## sptl-3 (Serine palmitoyltransferase 3), Caenorhabditis elegans [Q9XVI6]

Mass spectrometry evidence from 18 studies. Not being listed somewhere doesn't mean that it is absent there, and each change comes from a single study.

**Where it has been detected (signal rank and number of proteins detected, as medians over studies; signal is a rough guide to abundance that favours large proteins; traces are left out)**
- intestine  rank 450 of 2100 (1 study)
- young adult  rank 1500 of 5200 (2 studies, 770 to 2300)
- gravid adult  rank 1400 of 3400 (1 study)
- whole body  rank 1800 of 5200 (5 studies, 1500 to 2300)
- L4 larva  rank 2000 of 6000 (1 study)
- whole animal  rank 1800 of 5000 (3 studies, 1400 to 1900)
- larva  rank 1700 of 3300 (1 study)
- whole organism  rank 2000 of 4500 (3 studies, 1800 to 2000)

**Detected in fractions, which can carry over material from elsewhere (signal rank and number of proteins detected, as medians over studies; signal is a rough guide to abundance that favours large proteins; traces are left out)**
- L4 larva, mitochondria  rank 700 of 5900 (1 study)

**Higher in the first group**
- L3 larvae (exiting dauer) vs dauer larvae [whole daf-2(e1370) mutant Caenorhabditis elegans larvae]: quantified only in L3 larva (n=3)

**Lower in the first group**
- day 6 vs day 0, wild type [insoluble protein aggregates from Caenorhabditis elegans]: 2.1× (n=3)
- ncl-1 RNAi vs control RNAi at adult day 2 [whole adult Caenorhabditis elegans worms fed E. coli HT115]: 1.6× (n=5)
- adult day 12 vs adult day 2, both control RNAi [whole adult Caenorhabditis elegans worms fed E. coli HT115]: 3.9× (n=5)

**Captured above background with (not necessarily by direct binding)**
- SUTU-7::TurboID pull-down in maco-1 mutant vs SEC-61.B TurboID control [streptavidin pull-downs of biotinylated proteins from whole L4/young adult Caenorhabditis elegans MP3 strain]: 2.1× (n=3)

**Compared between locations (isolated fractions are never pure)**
- gonad vs intestine [Caenorhabditis elegans]: quantified only in intestine (n=3)